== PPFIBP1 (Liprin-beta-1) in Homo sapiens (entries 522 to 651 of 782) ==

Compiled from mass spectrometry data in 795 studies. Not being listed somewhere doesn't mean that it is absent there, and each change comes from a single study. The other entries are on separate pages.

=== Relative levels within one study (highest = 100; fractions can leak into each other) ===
- SNU-387 cells 100, SNU-182 cells 59, Hep3B cells 40, PH5CH cells 34, down to HuH-1 cells 18
- NIH:OVCAR-3 cells 100, KURAMOCHI cells 60, JHOC-5 cells 58, OVSAHO cells 32, down to A2780 cells 14
- MOLM-16 cells 100, K562 cells 63, NOMO-1 cells 43
- BT-549 cells 100, MDA-MB-231 cells 18, MCF10A cells 12

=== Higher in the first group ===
- CR-1-31-B (10 nM, 36 h) vs DMSO — human A375 melanoma cells — 1.6x (n=4)
- doxycycline-induced EWSR1-FLI1 knockdown vs untreated — human A673 Ewing sarcoma cells with doxycycline-inducible EWSR1-FLI1 shRNA — 1.8x (n=3)
- EBV infection (2 days) vs uninfected — primary B cells isolated from human peripheral blood and cultured — 1.7x (n=3)
- EBV infection (4 days) vs uninfected — primary B cells isolated from human peripheral blood and cultured — 2.3x (n=3)
- EBV infection (7 days) vs uninfected — primary B cells isolated from human peripheral blood and cultured — 2.5x (n=3)
- EBV infection (14 days) vs uninfected — primary B cells isolated from human peripheral blood and cultured — 2.5x (n=3)
- EBV infection (28 days) vs uninfected — primary B cells isolated from human peripheral blood and cultured — 2.2x (n=3)
- ML-792 (SUMOi) vs DMSO, 24 h after induction — chromatin fraction of human BLaER1 cells — 2.3x (n=3)
- BT-549 triple-negative breast cancer cells vs non-tumorigenic MCF-10A cells — human BT-549 breast cancer cells vs human MCF-10A breast epithelial cells — 8.5x (n=9)
- Plasmax vs DMEM culture medium — human CRL-1620 brain cancer cells — 1.7x (n=3)
- embryoid bodies vs iPSCs — embryoid bodies differentiated from human hi12 iPSCs vs human hi12 induced pluripotent stem cells — 1.3x (n=3)
- embryoid body differentiation vs undifferentiated stem cells — embryoid bodies differentiated from human HS980 embryonic stem cells vs human HS980 embryonic stem cells — 2.1x (n=3)
- invasive carcinoma vs FOXJ1-negative epithelium — laser-microdissected epithelial cells from human fallopian tube lesions and high-grade serous carcinoma — 1.9x (n=6)
- gefitinib-resistant HCC827/GR vs parental HCC827 — human HCC827 lung adenocarcinoma cells — 1.5x (n=3)
- TSPAN2 overexpression vs CD63 overexpression — extracellular vesicles from human HEK-293T cells — 2.4x (n=3)
- induced hepatocytes vs iPSCs, both control — induced hepatocytes differentiated from human iPSCs in culture vs human induced pluripotent stem cells — 2.3x (n=5)
- iPSC-derived endothelial cells (day 21) vs undifferentiated iPSCs — human iPSC-derived endothelial cells vs human induced pluripotent stem cells — 6.7x (n=3)
- day 17 of differentiation vs day 0 — human induced pluripotent stem cells differentiated into keratinocytes in culture — 2x (n=5)
- day 4 of differentiation vs day 0 iPSCs — human Ff-I01 iPSCs differentiated into hepatocyte-like cells in 2D culture — 1.8x (n=2)
- day 7 of differentiation vs day 0 iPSCs — human Ff-I01 iPSCs differentiated into hepatocyte-like cells in 2D culture — 1.9x (n=3)
- imatinib-resistant ImR vs parental K562, both drug-free — human K562 chronic myeloid leukemia cells and their imatinib-resistant derivative ImR — 2.3x (n=4)
- TGF-β1 (10 days) vs untreated — human MCF10A cells — 1.4x (n=2)
- pomalidomide (24 h) vs DMSO — human MM.1S multiple myeloma cells — 1.5x (n=2)
- YKL-06-102 (24 h) vs DMSO — human MM.1S multiple myeloma cells — 1.6x (n=2)
- PMA vs untreated — human MO3.13 oligodendroglial cell line — 1.6x (n=3)
- doxycycline-induced EWSR1-FLI1 knockdown vs untreated — human RD-ES Ewing sarcoma cells with doxycycline-inducible EWSR1-FLI1 shRNA — 1.9x (n=3)
- heterozygous USP7 knockout vs wild type, undifferentiated — human SH-SY5Y neuroblastoma cells — 1.9x (n=3)
- FT671 vs DMSO, undifferentiated — human SH-SY5Y neuroblastoma cells — 1.7x (n=3)
- M2-like polarization (IL-4 + IL-13) vs M0 macrophages — PMA-differentiated human THP-1 macrophages — 2.4x (n=3)
- 2% DMSO vs N2B27 medium without DMSO — human naive pluripotent stem cells differentiated in 2D culture toward trophectoderm — 1.6x
- prostratin vs untreated — human U1 promonocytic cells latently infected with HIV-1 — 2x (n=3)

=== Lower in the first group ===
- PeS-9 (4 µM, 4 h) vs DMSO vehicle — human 22Rv1 prostate cancer cells — 1.6x (n=3)
- 22Rv1 prostate cancer cells vs benign RWPE-1 cells, both in MEM — human 22Rv1 prostate cancer cells vs human RWPE-1 benign prostate epithelial cells — 3.1x (n=3)
- adipogenic differentiation (14 days) vs undifferentiated — human bone marrow-derived mesenchymal stromal cells expanded in culture — 2.6x (n=5)
- RS-35d (20 µM, 24 h) vs DMSO vehicle — human BxPC-3 pancreatic ductal adenocarcinoma cells — 2x (n=3)
- cortical organoids (IDMA medium) vs undifferentiated iPSCs — 10-week cortical organoids differentiated from human induced pluripotent stem cells vs human induced pluripotent stem cells (UCLiOO017-A-1 line) — 10x (n=3)
- cortical organoids (BrainPhys medium) vs undifferentiated iPSCs — 10-week cortical organoids differentiated from human induced pluripotent stem cells vs human induced pluripotent stem cells (UCLiOO017-A-1 line) — 22x (n=3)
- covalent PIN1 inhibitor CL41 vs DMSO — cultured human cells — 1.4x (n=2)
- FBL knockdown vs scrambled control, 96 h — cultured human cells — 1.3x (n=3)
- conversion into adipocyte-like cells vs non-converted fibroblasts — normal human dermal fibroblasts cultured in vitro — 1.9x (n=6)
- rosiglitazone vs solvent control — adipocytes differentiated in culture from stromal vascular fraction cells of human subcutaneous adipose tissue — 1.9x (n=7)
- indisulam (24 h) vs DMSO — human HCT116 cells — 1.7x (n=6)
- cysteine-free medium vs complete medium (24 h) — human HEK293T cells — 1.5x (n=4)
- 14 days on 2D polystyrene vs day 0 — CD34-positive hematopoietic stem cells from mobilized peripheral blood of healthy donors, expanded in vitro — 3.1x (n=4)
- 14 days on 3D PDMS scaffolds vs day 0 — CD34-positive hematopoietic stem cells from mobilized peripheral blood of healthy donors, expanded in vitro — 2.5x (n=4)
- Zika virus infection vs mock, in empty-vector control cells — human Huh7.5 hepatoma cells transduced with lentivirus — 2.1x (n=4)
- dengue virus 2 infection vs mock, in empty-vector control cells — human Huh7.5 hepatoma cells transduced with lentivirus — 1.7x (n=5)
- Ngn2-induced neurons (18 days) vs hiPSCs — human hiPSC-derived Ngn2-induced neurons vs human hiPSCs — 2.2x (n=2)
- day 6 vs day 0 of neuronal differentiation — H9 human embryonic stem cells differentiating into induced neurons by NGN2 induction — 1.6x (n=2)
- day 8 vs day 0 of neuronal differentiation — H9 human embryonic stem cells differentiating into induced neurons by NGN2 induction — 1.8x (n=2)
- day 10 vs day 0 of neuronal differentiation — H9 human embryonic stem cells differentiating into induced neurons by NGN2 induction — 2.1x (n=2)
- day 12 vs day 0 of neuronal differentiation — H9 human embryonic stem cells differentiating into induced neurons by NGN2 induction — 2x (n=2)
- day 7 of neuronal induction vs undifferentiated iPSCs — human iPSC-derived cells carrying doxycycline-inducible NGN2, cultured feeder-free — 1.5x (n=3)
- day 14 of neuronal induction vs undifferentiated iPSCs — human iPSC-derived cells carrying doxycycline-inducible NGN2, cultured feeder-free — 2.1x (n=3)
- iPSC 201B7 vs parental dermal fibroblasts — human induced pluripotent stem cells 201B7 vs human dermal fibroblasts HDF1388 in culture — 4.1x (n=3)
- aneurysm tissue without thrombus vs control aorta — infrarenal abdominal aorta tissue from human adults — 2.2x (n=5)
- JC polyomavirus infection (day 14) vs mock infection — small extracellular vesicles from the supernatant of human iPSC-derived astrocytes — 1.5x (n=4)
- JC polyomavirus infection (day 21) vs mock infection — small extracellular vesicles from the supernatant of human iPSC-derived astrocytes — 1.5x (n=4)
- JC polyomavirus infection (day 28) vs mock infection — small extracellular vesicles from the supernatant of human iPSC-derived astrocytes — 1.6x (n=4)
- IFNγ plus LPS vs IL-4 (48 h) — macrophages differentiated from human induced pluripotent stem cells — quantified only in M2 IL-4 (n=3)
- 1000 nM PTN vs untreated — human iPSC-derived microglia-like cells — 1.8x (n=4)
- day 3 of neuronal differentiation vs undifferentiated iPSCs — human KOLF2.1J iPSCs differentiated into neurons in culture — 2.7x (n=5)
- day 7 of neuronal differentiation vs undifferentiated iPSCs — human KOLF2.1J iPSCs differentiated into neurons in culture — 4.9x (n=5)
- day 10 of neuronal differentiation vs undifferentiated iPSCs — human KOLF2.1J iPSCs differentiated into neurons in culture — 9.8x (n=5)
- day 14 of neuronal differentiation vs undifferentiated iPSCs — human KOLF2.1J iPSCs differentiated into neurons in culture — 5.3x (n=5); this study has 2 more such comparisons
- basal-out suspension culture vs Matrigel culture, both in differentiation medium for 6 days — human jejunal enteroids derived from adult stem cells — 6.4x (n=4)
- chronic BRAF-inhibitor resistant vs parental, both DMSO-treated — human K029A melanoma cells — 1.5x (n=3)
- differentiation day 2 (48 h) vs proliferating myoblasts (day -1) — immortalized human KM155C25 skeletal muscle satellite cells — 1.3x (n=3)
- differentiation day 3 (72 h) vs proliferating myoblasts (day -1) — immortalized human KM155C25 skeletal muscle satellite cells — 1.3x (n=3)
- day 15 of differentiation vs day 0, wild type — human LUHMES cells differentiated towards neurons in culture — 2.2x (n=3)
- STARD7 shRNA knockdown vs control shRNA — human MCF7 breast cancer cells — 3.7x (n=3)
- tamoxifen-resistant (TAMR) vs parental, both serum-starved and unstimulated — human MCF7 breast cancer cells — 1.9x (n=3)
- tamoxifen-resistant (TAMR) cells with 4-hydroxytamoxifen vs parental cells in normal medium — human MCF7 breast cancer cells — 1.8x (n=3)
- IFNγ (250 U/ml, 48 h) vs untreated — human MD55A3 melanoma cells — 3.3x (n=2)
- formalin-fixed paraffin-embedded vs fresh frozen preservation — WHO grade I meningioma tumour tissue from patients — 2x (n=8)
- differentiation medium vs proliferation medium — immortalized human skeletal muscle cells (7304.1 line) in differentiation medium vs immortalized human skeletal muscle cells (7304.1 line) in proliferation medium — 1.9x (n=3)
- day 8 vs day 0 of neuronal induction, 2D culture — human ReNcell neural stem cells differentiated into neurons — 1.5x (n=2)
- day 18 vs day 0 of neuronal induction, 2D culture — human ReNcell neural stem cells differentiated into neurons — 1.8x (n=2)
- rosiglitazone vs DMSO (8 days) — in vitro differentiated human SGBS adipocytes — 1.6x (n=3)
- differentiated vs undifferentiated, wild type — human SH-SY5Y neuroblastoma cells — 2.1x (n=3)
- retinoic acid in 10% FBS for 6 days vs undifferentiated — human SH-SY5Y neuroblastoma cells — 1.9x (n=3)
- retinoic acid then retinoic acid plus TPA in 3% FBS for 6 days vs undifferentiated — human SH-SY5Y neuroblastoma cells — 1.9x (n=3)
- differentiation for 10 days vs undifferentiated, wild type — human SH-SY5Y neuroblastoma cells — 2.2x (n=3)
- SW620 vs SW480 cells — human SW620 colorectal adenocarcinoma cells vs human SW480 colorectal adenocarcinoma cells — 1.4x (n=3)
- OPE mixture 1:20,000 vs vehicle — human THP-1 macrophages — 1.5x (n=3)
- TBXT-inhibiting DARPin D4 vs control DARPin E3_5, both with non-targeting sgRNA — human UM-Chor1 chordoma cells expressing Cas9 — 1.6x (n=3)
- TBXT-inhibiting DARPin D4 vs control DARPin E3_5, both with IGFBP3 knockout — human UM-Chor1 chordoma cells expressing Cas9 — 1.7x (n=3)

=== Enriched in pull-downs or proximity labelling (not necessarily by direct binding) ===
- CAR-BirA BioID vs control construct — streptavidin pull-downs from human 16HBE bronchial epithelial cells — 5.8x (n=4)
- mycBirA*-Rab11a vs mycBirA* alone — streptavidin pull-downs from human A2780 ovarian cancer cells expressing mycBirA* — 2.5x (n=4)
- RUNX1 Ser276 peptide pull-down vs beads only — synthetic peptide pull-downs from human A375 melanoma cell lysate — 2.7x (n=3)
- HA-SARS-CoV ORF9b pull-down vs control pull-down — anti-HA pull-downs from human A549 cells expressing HA-tagged viral proteins — 3.8x (n=4)
- wild-type KRAS PhastID pull-down vs no-bait control — PhastID proximity-labeling streptavidin pull-downs from human A549 cells — 94x (n=3)
- KRAS G12C PhastID pull-down vs no-bait control — PhastID proximity-labeling streptavidin pull-downs from human A549 cells — 130x (n=3)
- KRAS G12D PhastID pull-down vs no-bait control — PhastID proximity-labeling streptavidin pull-downs from human A549 cells — 120x (n=3)
- KRAS G12V PhastID pull-down vs no-bait control — PhastID proximity-labeling streptavidin pull-downs from human A549 cells — 81x (n=3)
- CD9-TurboID vs cytosolic TurboID, 30 min biotin — streptavidin pull-downs of biotinylated proteins from CD9-knockout human A549 lung epithelial cells — 66x (n=3)
- CD9-TurboID vs cytosolic TurboID, 60 min biotin — streptavidin pull-downs of biotinylated proteins from CD9-knockout human A549 lung epithelial cells — 49x (n=3)
- CD9-TurboID vs cytosolic TurboID, 240 min biotin — streptavidin pull-downs of biotinylated proteins from CD9-knockout human A549 lung epithelial cells — 71x (n=3)
- 3xFLAG-AMBRA1 pull-down vs 3xFLAG alone, both with pevonedistat — anti-FLAG pull-downs from human CHLA-06 atypical teratoid rhabdoid tumor cells — 2x (n=5)
- V5-CT45 pull-down vs V5 alone — anti-V5 pull-downs from human COV318 ovarian cancer cells — quantified only in COV318 V5-CT45 (n=3)
- biotin vs no biotin in MyrPalm-BirA* cells — streptavidin pull-downs from human cells expressing MyrPalm-BirA* — quantified only in MyrPalm plus biotin (n=4)
- MyrPalm-BirA* with biotin vs non-targeted BirA* — streptavidin pull-downs from human cells expressing MyrPalm-BirA* vs streptavidin pull-downs from human cells expressing BirA* — quantified only in MyrPalm plus biotin (n=3)
- RAF1 catalytic domain-TurboID vs GFP-TurboID, both in full medium — streptavidin pull-downs of biotinylated proteins from human cells with doxycycline-inducible TurboID fusions — 2.3x (n=3)
- LNA phosphorothioate SSO pull-down vs beads alone — streptavidin bead pull-downs from lysates of differentiated human KM571 muscle cells — quantified only in LNA SSO (n=3)
- 2'MOE phosphorothioate SSO pull-down vs beads alone — streptavidin bead pull-downs from lysates of differentiated human KM571 muscle cells — quantified only in 2'MOE SSO (n=3)
- tcDNA phosphorothioate SSO pull-down vs beads alone — streptavidin bead pull-downs from lysates of differentiated human KM571 muscle cells — quantified only in tcDNA SSO (n=3)
- tcDNA TSB-C1 pull-down vs beads alone — streptavidin bead pull-downs from lysates of differentiated human KM571 muscle cells — quantified only in tcDNA TSB-C1 (n=3)
- tcDNA TSB-T3 pull-down vs beads alone — streptavidin bead pull-downs from lysates of differentiated human KM571 muscle cells — quantified only in tcDNA TSB-T3 (n=3)
- RPN1-biotin pull-down vs untagged wild-type control, not cross-linked — streptavidin pull-downs from human HCT116 cells — 3.1x (n=2)
- wild-type Sec61b pull-down vs control pull-down — Sec61b pull-downs from human HEK293 cells — 5.2x (n=2)
- wild-type Sec61b pull-down with ER stress-inducing drug vs control pull-down — Sec61b pull-downs from human HEK293 cells — 5.9x (n=2)
- Kir2.1 wild-type BioID vs transmembrane control BioID — BirA*-FLAG bait BioID streptavidin pull-downs from human Flp-In T-REx 293 cells — quantified only in Kir2.1 WT (n=3)
- EPHB6-BirA*-FLAG pull-down vs YFP-BirA*-FLAG control — streptavidin pull-downs from human Flp-In T-REx HEK293 cells expressing BirA* fusion proteins, treated with tetracycline and biotin — quantified only in EPHB6 bait (n=3)
- TurboID-CFTR WT pull-down vs non-transfected cells — streptavidin pull-downs of biotinylated proteins from human HEK293 cells — quantified only in TurboID-CFTR WT (n=4)
- LYN-miniTurbo pull-down vs GFP-miniTurbo, both DMSO — streptavidin pull-downs of miniTurbo proximity labelling in human Flp-In T-REx 293 cells — 11x (n=3)
- TurboID-TMEM192 vs cytosolic TurboID-NES, both after starvation and replenishment — streptavidin pull-downs of biotinylated proteins from human Flp-In T-REx 293 cells expressing TurboID fusions — 5x (n=3)
- GFP-TRIB3 C-terminal deletion pull-down vs GFP alone — anti-GFP pull-downs from human HEK293T cells transiently expressing GFP-fusion proteins — 9.4x (n=3)
- EPHA2-BirA*-FLAG BioID vs YFP-BirA*-FLAG control — streptavidin pull-downs from human HEK293 T-REx cells expressing BirA*-FLAG fusions, induced with tetracycline and treated with biotin — quantified only in EPHA2 BioID (n=3)
- GFP-WDFY2 pull-down vs GFP alone — GFP-Trap pull-downs from human hTERT-RPE1 cells stably expressing GFP-WDFY2 vs GFP-Trap pull-downs from human hTERT-RPE1 cells stably expressing GFP — quantified only in GFP-WDFY2 (n=3)
- anti-AAK1 IP from wild-type vs AAK1 knockout cells — anti-AAK1 immunoprecipitates from human hTERT RPE1 cells — 6.1x (n=4)
- AXL-BirA-HA pull-down vs BirA-HA alone, both not stimulated — BioID streptavidin pull-downs from human LN229 glioblastoma cells — quantified only in AXL bait (n=3)
- FLAG-GFP PPP2R1A pull-down vs FLAG-GFP alone — FLAG-GFP tandem affinity purifications from human MCF10A cells — quantified only in MCF10A PPP2R1A (n=3)
- FLAG-GFP PPP2R1A pull-down vs FLAG-GFP alone — FLAG-GFP tandem affinity purifications from human MDA-MB-231 cells — quantified only in MDA PPP2R1A (n=3)
- TYK2-TurboID vs TurboID-GFP-NES, both with IFN-α2 for 20 min — streptavidin pull-downs of biotinylated proteins from human MRC-5/hTERT lung fibroblasts expressing TurboID fusions — 14x (n=3)
- TYK2-TurboID vs TurboID-GFP-NES, both with IFN-α2 for 120 min — streptavidin pull-downs of biotinylated proteins from human MRC-5/hTERT lung fibroblasts expressing TurboID fusions — 12x (n=3)
- V5-CT45 pull-down vs V5 alone — anti-V5 pull-downs from human OVCAR5 ovarian cancer cells — quantified only in OVCAR5 V5-CT45 (n=3)